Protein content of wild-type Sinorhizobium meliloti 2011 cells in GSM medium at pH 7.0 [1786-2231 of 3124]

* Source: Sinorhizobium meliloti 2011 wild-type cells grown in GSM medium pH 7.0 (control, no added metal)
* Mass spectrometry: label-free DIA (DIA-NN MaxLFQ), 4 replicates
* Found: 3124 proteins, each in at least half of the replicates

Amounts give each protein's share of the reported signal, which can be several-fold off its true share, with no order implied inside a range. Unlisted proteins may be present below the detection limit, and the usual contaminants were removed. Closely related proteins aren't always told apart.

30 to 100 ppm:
Probable general L-amino acid transport permease ABC transporter (aapM); Leucyl/phenylalanyl-tRNA--protein transferase (aat); Adenine deaminase 3 (ade3); N-acetylmuramoyl-L-alanine amidase (amiC); Oxygen-dependent choline dehydrogenase (betA); Betaine aldehyde dehydrogenase 1 (betB1); Choline-sulfatase (betC); BetT (betT); Biotin ABC transporter, ATP-binding component (bioM); Protein-glutamate methylesterase/protein-glutamine glutaminase of group 1 operon (cheB1); Probable citrate lyase beta chain (Citrase) (Citryl-CoA lyase subunit) (citE); ATP-dependent Clp protease adapter protein ClpS 1 (clpS1).
Precorrin-6A synthase [deacetylating] (cobF); Corrinoid adenosyltransferase (cobO); Pilus assembly protein (cpaC1); Putative adenylate cyclase 3 (cya3); Adenylate cyclase transmembrane protein (cyaD1); serine-type D-Ala-D-Ala carboxypeptidase (dac); Phosphopentomutase (deoB); DnaJ-like protein (djlA); DNA polymerase III subunit epsilon (dnaQ); L-erythrulose-1-phosphate isomerase (eryH); Electron transfer flavoprotein-ubiquinone oxidoreductase (etf); EtfA2 electron-transport flavoprotein, alpha-subunit (etfA2).
EutD (eutD); Polysaccharide export outer membrane protein (exoF3); Succinoglycan biosynthesis protein ExoU (exoU); 6-carboxy-5,6,7,8-tetrahydropterin synthase (exsC); ABC transporter protein consisting of fused ATP-binding and permease components (exsE); Long-chain fatty acid transport protein (fadL); Dihydropteroate synthase (folP); DNA translocase FtsK (ftsK); Ferric uptake regulation protein (fur); Elongation factor G (fusA2); D-galactose 1-dehydrogenase (gal); Bifunctional glutamine synthetase adenylyltransferase/adenylyl-removing enzyme (glnE).
Glycerol kinase (glpK); Glutamine amidotransferase-like protein GlxB (glxB); Glycerol-3-phosphate dehydrogenase [NAD(P)+] (gpsA); Co-chaperonin GroES 4 (groES4); Glutaredoxin (grxC); glutathione transferase (gst3); Uroporphyrinogen-III synthase (hemD); Beta-N-acetylhexosaminidase (hexA); Hippurate hydrolase (hipO2); Histidine ABC transporter, ATP-binding protein (hisV); Heavy metal-dependent transcription regulator 2 (hmrR2); Histidine utilization repressor transcription regulator (hutC).
Integrase (int); Malonic semialdehyde oxidative decarboxylase (iolD); Probable geranyltranstransferase (ispA); 2-deoxy-D-gluconate 3-dehydrogenase (kduD); Non-homologous end joining protein Ku (ku); Beta-galactosidase (lacZ2); Phosphatidylglycerol--prolipoprotein diacylglyceryl transferase (lgt); ABC-type branched-chain amino acid transport system, permease component (livM); Apolipoprotein N-acyltransferase (lnt); Lipopolysaccharide core biosynthesis glycosyltransferase LpsD (lpsD); Leucine-responsive regulatory protein (lrp); Methylcrotonoyl-CoA carboxylase biotinylated subunit protein (mccB).
Methyl-accepting chemotaxis protein (mcpS); Probable methyl-accepting chemotaxis protein (mcpZ); tRNA modification GTPase MnmE (mnmE); Molybdopterin molybdenumtransferase (moeA); Transcriptional regulator MraZ (mraZ); Glutamate racemase (murI); Probable lipid II flippase MurJ (murJ); Carboxynorspermidine/carboxyspermidine decarboxylase (nspC); Protein probably involved in nitrogen regulation and bacteria-plant interaction (ntrP); NADH-quinone oxidoreductase subunit B 1 (nuoB1); Probable NADH dehydrogenase I chain M transmembrane protein (nuoM); Phosphoenolpyruvate carboxykinase regulator transcription regulator (pckR).
4-phospho-D-erythronate dehydrogenase (pdxR); Nicotinate phosphoribosyltransferase (pncB); Spermidine/putrescine import ATP-binding protein PotA (potA); exopolyphosphatase (ppx); Primosomal protein N' (priA); S-adenosylmethionine:tRNA ribosyltransferase-isomerase (queA); UPF0178 protein R01393 (R01393); DNA repair protein RecO (recO); DNA helicase (recQ); RepA2 replication protein (repA2); Smb01f11-replication protein (repB3); Hypothetical oxidoreductase (rhaD).
Probable ribosomal-protein-alanine acetyltransferase (rimJ); Ribosome maturation factor RimM (rimM); RkpR (rkpR OR kpsE); LpsZ (rkpZ2); Probable outer membrane protein (ropB1); Serralysin-like metalloprotease (SMa0034); N-acylglucosamine 2-epimerase family protein (SMa0058); Anti-sigma factor (SMa0144); Transcription elongation factor GreA/GreB C-terminal domain-containing protein (SMa0149); Transcriptional regulator, GntR family (SMa0222); Transcription elongation factor GreA/GreB C-terminal domain-containing protein (SMa0229); Transcriptional regulator, LysR family (SMa0347).
ABC transporter, periplasmic solute-binding protein (SMa0495); Uncharacterized protein (SMa0633); Nucleoside-diphosphate-sugar epimerase (SMa0715); HEPN domain-containing protein (SMa0967); histidine kinase (SMa1001); ABC transporter, periplasmic solute-binding protein (SMa1337); Enolase (SMa1351); Lyase (SMa1358); Transcriptional regulator, TetR family (SMa1428); Thiolase (SMa1450); ABC transporter, periplasmic solute-binding protein (SMa1462); Aminotransferase (SMa1495).
Transcriptional regulator, GntR family (SMa1505); N-acetyltransferase domain-containing protein (SMa1660); Alpha/beta hydrolase fold protein (SMa1727); Transcriptional regulator, LysR family (SMa1736); (S)-2-haloacid dehalogenase (SMa1851); Fido domain-containing protein (SMa2105); NmrA-like domain-containing protein (SMa2109); Probable transcriptional regulator (SMc00080); HAD family phosphatase (SMc00081); Probable transcriptional regulator (SMc00098); Probable alcohol dehydrogenase (SMc00105); Probable oxidoreductase (SMc00165).
ABC transporter ATP-binding protein (SMc00175); Hypothetical transmembrane protein (SMc00229); Transcriptional regulator (SMc00241); ABC transporter ATP-binding protein (SMc00245); Fatty-acid-CoA ligase (SMc00261); Dehydrogenase (SMc00264); histidine kinase (SMc00322); Histidine phosphatase family protein (SMc00413); YcjX family protein (SMc00467); Heat resistant agglutinin 1 protein (SMc00638); Hypothetical transmembrane protein (SMc00650); Transcription regulator AraC family (SMc00679).
J domain-containing protein (SMc00699); Nudix hydrolase domain-containing protein (SMc00828); Hypothetical transmembrane signal peptide protein (SMc00852); DUF2007 domain-containing protein (SMc00859); 16S rRNA (Guanine(966)-N(2))-methyltransferase RsmD (SMc00902); Probable ferredoxin reductase (SMc00914); Hypothetical signal peptide protein (SMc00921); Flavin reductase like domain-containing protein (SMc01013); Acetyltransferase (SMc01017); Probable SAM dependent methyltransferase (SMc01131); Metallo-beta-lactamase domain-containing protein (SMc01194); Replication-associated recombination protein A (SMc01279).
N-acetyltransferase domain-containing protein (SMc01349); Conserved hypothetical transmembrane protein (SMc01411); YcaO domain-containing protein (SMc01413); Uncharacterized protein (SMc01445); DUF2325 domain-containing protein (SMc01516); Alpha-glycosylase (SMc01532); AAA family ATPase (SMc01535); Uncharacterized protein (SMc01543); YCII-related domain-containing protein (SMc01548); DUF4432 domain-containing protein (SMc01574); Oxidoreductase (SMc01576); ATP-binding ABC transporter (SMc01608).
Ferric iron reductase (SMc01658); Hypothetical transmembrane protein (SMc01665); Conserved hypothetical transmembrane protein (SMc01725); Transcription regulator MarR family (SMc01768); Surface polysaccharide biosynthesis glycosyltransferase (SMc01792); Glycosyltransferase (SMc01793); Surface polysaccharide transport protein (SMc01795); Cytochrome P450-like monooxygenase (SMc01812); N-carbamyl-L-amino acid amidohydrolase (SMc01820); Probable transcriptional regulator (SMc01842); Hydrolase glycosidase (SMc01846); Sarcosine oxidase (SMc01856).
Spermidine/putrescine ABC transporter ATP-binding subunit (SMc01965); Sugar-binding periplasmic protein (SMc02033); DUF1127 domain-containing protein (SMc02051); GNAT family N-acetyltransferase (SMc02105); GcrA cell cycle regulator (SMc02139); AAA family ATPase (SMc02153); Uncharacterized protein (SMc02202); Hypothetical transmembrane protein (SMc02222); Acyl-CoA dehydrogenase (SMc02229); Copper-containing oxidoreductase signal peptide protein (SMc02283); Probable soluble lytic murein transglycosylase (SMc02403); Cytosine deaminase and related metal-dependent hydrolase family protein (SMc02420).
Transcription regulator GntR family (SMc02425); MurR/RpiR family transcriptional regulator (SMc02460); Oxidoreductase (SMc02469); Glycerol-3-phosphate and glycerol ABC transporter, ATP-binding component (SMc02519); Conserved hypothetical signal peptide protein (SMc02555); Conserved hypothetical transmembrane protein (SMc02578); Hydantoinase/oxoprolinase family protein (SMc02580); MOSC domain-containing protein (SMc02631); MaoC-like domain-containing protein (SMc02697); Nudix hydrolase (SMc02701); DUF1285 domain-containing protein (SMc02702); Phosphocarrier HPR transmembrane protein (SMc02754).
peptidoglycan lytic exotransglycosylase (SMc02785); Hypothetical transmembrane protein (SMc02824); Indoleacetamide hydrolase (SMc02881); Probable outer membrane receptor (SMc02890); NAD(+) diphosphatase (SMc02903); Carbon monoxide dehydrogenase medium subunit transmembrane protein (SMc03103); Xylose isomerase-like TIM barrel domain-containing protein (SMc03130); Sugar kinase (SMc03138); Transcription regulator LysR family (SMc03186); Transcription regulator, AsnC family (SMc03210); Co-chaperone DjlA N-terminal domain-containing protein (SMc03235); Peptidoglycan binding-like domain-containing protein (SMc03765).
DUF1737 domain-containing protein (SMc03792); DUF1223 domain-containing protein (SMc03845); Sel1 repeat family protein (SMc03995); DUF465 domain-containing protein (SMc03999); N-formylglutamate amidohydrolase (SMc04007); DUF882 domain-containing protein (SMc04010); Hypothetical transmembrane protein (SMc04025); CENP-V/GFA domain-containing protein (SMc04046); DUF403 domain-containing protein (SMc04057); Transglutaminase-like domain-containing protein (SMc04058); ABC transporter, permease (SMc04125); Sugar ABC transporter, ATP-binding protein (SMc04127).
DUF924 domain-containing protein (SMc04178); CENP-V/GFA domain-containing protein (SMc04188); Glycosyltransferase family 2 protein (SMc04209); Hypothetical DnaJ domain-containing protein (SMc04233); Probable dehydrogenase (SMc04253); Probable transcriptional regulator (SMc04260); Endonuclease (SMc04274); AAA+ ATPase domain-containing protein (SMc04299); Hypothetical transmembrane protein (SMc04338); Oxidoreductase (SMc04384); Probable omega-amino acid--pyruvate aminotransferase (SMc04388); L-sorbosone dehydrogenase, NADP dependent protein (SMc04397).
Dihydrodipicolinate synthase family protein (SMc04402); Probable transcription regulator (smoC); Probable sugar transport ATP-binding protein (SM_b20018); RidA family protein (SM_b20118); Transcriptional regulator protein (SM_b20123); ABC transporter, periplasmic solute-binding protein (SM_b20144); Four-carbon acid sugar kinase family protein (SM_b20149); PQQ-dependent catabolism-associated beta-propeller protein (SM_b20179); Response regulator protein (SM_b20219); Sulfatase-modifying factor enzyme domain-containing protein (SM_b20334); Probable acriflavine family protein (SM_b20345); Transcriptional regulator (SM_b20347).
Semialdehyde dehydrogenase (SM_b20348); Transcriptional regulator (SM_b20392); Transcriptional regulator (SM_b20425); Regulatory protein (SM_b20450); Blue-light-activated histidine kinase (SM_b20515); Nucleoside-diphosphate sugar epimerase (SM_b20562); ABC transporter, periplasmic solute-binding protein (SM_b20568); Uncharacterized protein (SM_b20654); Sugar uptake ABC transporter periplasmic solute-binding protein (SM_b20660); L-fuculose-phosphate aldolase (SM_b20666); Hydroxypyruvate isomerase (SM_b20669); Transcriptional regulator, LacI family protein (SM_b20674).
Hypothetical enzyme, haloacid dehalogenaseepoxide hydrolase family protein (SM_b20747); Membrane protein (SM_b20807); Membrane-anchored protein (SM_b20808); Galactitol 1-phosphate 5-dehydrogenase (SM_b20853); Conserved hypothetical exported protein (SM_b20864); 2-oxo-4-hydroxy-4-carboxy-5-ureidoimidazoline decarboxylase (SM_b20874); DUF403 domain-containing protein (SM_b20887); Acyl-CoA dehydrogenase (SM_b20993); ABC transporter, periplasmic solute-binding protein (SM_b21097); VOC domain-containing protein (SM_b21154); Transcriptional regulator, arsR family protein (SM_b21169); Glycosyltransferase protein (SM_b21242).
Sulfotransferase (SM_b21243); Methyl-transferase,S-Adenosyl-L-methionine (SAM)-MTase protein (SM_b21433); Sugar uptake ABC transporter periplasmic solute-binding protein (SM_b21461); Glycosyltransferase protein (SM_b21503); ABC transporter, ATP-binding protein (SM_b21707); Probable proteinase (sohB); Glycosyltransferase (sqdD); Homoserine kinase (thrB); Probable ISRm2011-2 transposase protein,N-terminal portion (TRm2011-2a); tRNA (guanine-N(1)-)-methyltransferase (trmD); tRNA pseudouridine synthase A (truA); Membrane-anchored protein WgaD (Formerly ExpA4) (wgaD).
Tyrosine recombinase XerD (xerD); High-affinity zinc uptake system protein ZnuA (znuA).

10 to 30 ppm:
Acetoacetyl-coenzyme A synthetase (acsA2); Adenine deaminase 1 (ade1); 2-oxoglutarate semialdehyde dehydrogenase (araE); Biotin transporter (bioB); beta-lactamase (bla); Cytidine deaminase (cdd); Hydrogenobyrinate a,c-diamide synthase (cobB); Pilus assembly signal peptide protein (cpaB1); CreA protein (creA); Phytoene synthase (crtB); Adenylate/guanylate cyclase transmembrane protein (cyaD2); Probable adenylate/guanylate cyclase (cyaF2); Diaminopimelate epimerase (dapF); Thymidine phosphorylase (deoA); Dipeptide transport ATP-binding ABC transporter (dppF2); 1-deoxy-D-xylulose 5-phosphate reductoisomerase (dxr); D-erythrulose-1-phosphate dehydrogenase (eryC); Endo-1,3-1,4-beta-glycanase ExoK (exoK); Sensor protein FixL (fixL); FixO3 cytochrome-c oxidase subunit (fixO3); Probable glycerol dehydrogenase (gldA).
Glycerol-3-phosphate dehydrogenase (glpD); Glycerol-3-phosphate regulon repressor (glpR); Glutaminase (glsA); Glutamate synthase large subunit-like protein (glxD); Gst14 glutatione S-transferase (gst14); Guanine deaminase (guaD2); Acetate operon repressor IclR protein (iclR); L-threonine dehydratase (ilvA); Bifunctional enzyme IspD/IspF (ispDF); Lipopolysaccharide core biosynthesis glycosyltransferase LpsC (lpsC); Tetraacyldisaccharide 4'-kinase (lpxK); Lysozyme (lysM); Methylcrotonoyl-CoA carboxylase non-biotinylated subunit protein (mccA); Murein endopeptidase transmembrane protein (mepA); N-acetylneuraminate lyase (nanA); Enoyl-CoA hydratase protein (paaG); histidine kinase (phoR); PrbB ABC transporter permease, mediates the uptake of proline betaine at both high and low osmolarities (prbB); PrbD ABC transporter ATP-binding protein, mediates the uptake of proline betaine at both high and low osmolarities (prbD); CDP-diacylglycerol--serine O-phosphatidyltransferase (pssA); Phosphate transport system permease protein PstA (pstA).
dITP/XTP pyrophosphatase (R00374); Putative pre-16S rRNA nuclease (R01309); UPF0173 metal-dependent hydrolase R01310 (R01310); UPF0758 protein R01728 (R01728); Urease operon 23 kDa accessory protein (R02471); ADP-polyphosphate phosphotransferase 2 (RA0092); Probable phosphoketolase 2 (RA0587); UPF0337 protein RA1131 (RA1131); ATP-dependent DNA helicase RecG (recG); Single-stranded-DNA-specific exonuclease RecJ (recJ); Glycosyltransferase protein (redB); Probable replication protein B (repB1); ABC transporter, periplasmic rhamnose binding protein (rhaS); RNA polymerase sigma-E factor (Sigma-24) (rpoE3); RNA polymerase ECF sigma factor (rpoE6); Ribosomal RNA small subunit methyltransferase I (rsmI); Selenide, water dikinase (selD); Diguanylate cyclase/phosphodiesterase (SMa0137); Epimerase (SMa0180); Carboxymuconolactone decarboxylase-like domain-containing protein (SMa0316); DUF1330 domain-containing protein (SMa0323).
Hydrolase (SMa0376); Dehydrogenase, Zn-dependent (SMa0400); PRC-barrel domain-containing protein (SMa0541); PIN domain-containing protein (SMa0545); DUF1254 domain-containing protein (SMa0607); Enolase (SMa0708); IclR family transcriptional regulator (SMa0717); Heavy metal binding protein (SMa1009); Bacterial bifunctional deaminase-reductase C-terminal domain-containing protein (SMa1326); Oxidoreductase (SMa1410); Type II toxin-antitoxin system ParD family antitoxin (SMa1413); ABC transporter, periplasmic solute-binding protein (SMa1438); Transcriptional regulator (SMa1725); ABC transporter, ATP-binding protein (SMa1741); Amidotransferase (SMa1968); VOC domain-containing protein (SMa2009); Transcriptional regulator (SMa2020); AB hydrolase-1 domain-containing protein (SMa2023); RidA family protein (SMa2201); Transcriptional regulator, ROK family (SMa2303); Chitooligosaccharide deacetylase (SMc00001).
DUF983 domain-containing protein (SMc00014); Diguanylate cyclase/phosphodiesterase (SMc00038); Uncharacterized protein (SMc00116); MarR family transcriptional regulator (SMc00157); ABC transporter ATP-binding transmembrane transmembrane protein (SMc00185); Carbohydrate kinase (SMc00473); PilZ domain-containing protein (SMc00507); Probable ABC transporter ATP-binding transmembrane protein (SMc00550); Ribonuclease (SMc00606); N-acetyltransferase domain-containing protein (SMc00739); DUF1778 domain-containing protein (SMc00740); Glycine zipper domain-containing protein (SMc00795); Glutamine cyclotransferase (SMc00805); Methyltransferase small domain-containing protein (SMc00858); Uncharacterized protein (SMc00938); Thioesterase domain-containing protein (SMc00967); Threonylcarbamoyl-AMP synthase (SMc00984); SpoVR family protein (SMc01265); Transcription regulator (SMc01330); Transcription regulator GntR family (SMc01406); Transcriptional regulator (SMc01416).
Nitrile hydratase beta subunit domain-containing protein (SMc01422); DUF1428 family protein (SMc01560); Oxidoreductase (SMc01571); Substrate-binding periplasmic protein (SMc01632); Transglycosylase SLT domain-containing protein (SMc01850); VOC domain-containing protein (SMc01930); Methyltransferase type 11 domain-containing protein (SMc02241); Oxidoreductase (SMc02339); Isochorismatase family protein (SMc02355); High-affinity branched-chain amino acid transport ATP-binding ABC transporter (SMc02357); Type-4 uracil-DNA glycosylase (SMc02375); Oxidoreductase (SMc02428); Transcription regulator LysR family (SMc02523); ADP-ribose pyrophosphatase (SMc02554); Hydrolase (SMc02559); DNA repair protein MmcB-related protein (SMc02583); Calcineurin-like phosphoesterase domain-containing protein (SMc02712); Hypothetical transmembrane protein (SMc02714); tRNA threonylcarbamoyladenosine biosynthesis protein TsaE (SMc02757); Serine aminopeptidase S33 domain-containing protein (SMc02818); ATPase BadF/BadG/BcrA/BcrD type domain-containing protein (SMc02875).
YlxR domain-containing protein (SMc02913); Transcription regulator MarR family (SMc02976); Creatininase family protein (SMc02977); ABC transporter substrate-binding protein (SMc02985); Glycosyltransferase (SMc03058); Phosphosugar isomerase (SMc03139); (2Fe-2S)-binding protein (SMc03787); Hypothetical transmembrane protein (SMc03838); Heat shock protein 15 (HSP15) (SMc03876); Amino acid or peptide ABC transporter, ATP-binding component (SMc04036); VWFA domain-containing protein (SMc04059); Polyketide cyclase (SMc04265); VOC domain-containing protein (SMc04266); HicB-like antitoxin of toxin-antitoxin system domain-containing protein (SMc04269); Virulence factor domain-containing protein (SMc04337); DNA or RNA helicase (SMc05018); DprA winged helix domain-containing protein (smf); Pyrroline-5-carboxylate reductase (SM_b20003); DUF3618 domain-containing protein (SM_b20065); Activator of Hsp90 ATPase homologue 1-like C-terminal domain-containing protein (SM_b20256); OsmC family protein (SM_b20271).
Probable transcriptional regulator (SM_b20285); TIGR03862 family flavoprotein (SM_b20319); DUF4407 domain-containing protein (SM_b20359); Transcriptional regulator protein (SM_b20387); Diguanylate cyclase (SM_b20389); Probable carbohydrate kinase (SM_b20489); Oxidoreductase protein (SM_b20511); Gluconate 5-dehydrogenase (SM_b20750); Conserved hypothetical exported protein (SM_b20881); Transcriptional regulator, lacI family protein (SM_b20967); Acetyltransferase protein (SM_b21092); Sulfate transport system permease protein CysT (SM_b21132); ABC transporter, permease (SM_b21197); SIS domain-containing protein (SM_b21218); Adenylate cyclase (SM_b21255); YkuD domain-containing protein (SM_b21516); Transcriptional regulator (SM_b21533); Sugar uptake ABC transporter ATP-binding protein (SM_b21605); UDP-sulfoquinovose synthase (sqdB); tRNA (cytidine/uridine-2'-O-)-methyltransferase TrmJ (trmJ); Ribonuclease VapC (vapC).